== PBD1 – Proteasome subunit beta type-2 in Oryza sativa ==

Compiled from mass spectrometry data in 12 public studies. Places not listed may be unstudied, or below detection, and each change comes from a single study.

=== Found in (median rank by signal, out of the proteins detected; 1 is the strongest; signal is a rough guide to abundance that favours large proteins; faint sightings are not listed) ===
  seed — rank 410 of 6000 (1 study)
  shoot — rank 440 of 4300 (1 study)
  shoot (Oryza sativa with Rhizoctonia solani) — rank 480 of 4300 (1 study)
  leaf (Oryza sativa with Magnaporthe oryzae) — rank 360 of 2300 (1 study)
  leaf — rank 660 of 6200 (7 studies, 180 to 1600)
  cultured cells — rank 380 of 1900 (1 study)
  seedling — rank 850 of 4200 (1 study)
  leaf (Oryza sativa with Schizotetranychus oryzae) — rank 320 of 510 (1 study)
  anther — rank 990 of 1700 (1 study)